**PRMT1 – Protein arginine methyltransferase 8 in Gallus gallus**

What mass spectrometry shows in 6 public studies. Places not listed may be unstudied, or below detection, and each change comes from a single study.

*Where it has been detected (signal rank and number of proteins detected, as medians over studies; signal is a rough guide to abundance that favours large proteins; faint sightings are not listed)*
chondrogenic micromass culture	#300 of 5900 (1 study)
embryonic fibroblasts	#680 of 2300 (1 study)
midbrain	#1200 of 5800 (1 study)
brain	#1400 of 6300 (1 study)
bursa of Fabricius (Gallus gallus with Reticuloendotheliosis virus)	#3700 of 5600 (1 study)

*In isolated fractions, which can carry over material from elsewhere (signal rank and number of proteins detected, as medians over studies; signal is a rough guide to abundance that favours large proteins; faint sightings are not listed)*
DT40 cells, chromatin	#520 of 5700 (1 study)